**Tyramine O-sulfate**

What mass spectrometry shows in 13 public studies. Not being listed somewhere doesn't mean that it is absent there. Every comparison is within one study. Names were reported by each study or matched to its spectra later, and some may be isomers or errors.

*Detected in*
- blood plasma (Homo sapiens)	9 studies
- urine (Homo sapiens)	3 studies
- feces (Homo sapiens)	2 studies
- blood serum (Homo sapiens)	1 study
- blood serum (Homo sapiens with Plasmodium falciparum)	1 study
- feces (microbial community with Homo sapiens)	1 study

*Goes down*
- 4-day vegetarian diet vs habitual omnivorous diet [blood plasma of healthy omnivorous adult women]: 1.9x (n=35)
- 4-day vegetarian diet vs habitual omnivorous diet [urine of healthy omnivorous adult women]: 1.8x (n=35)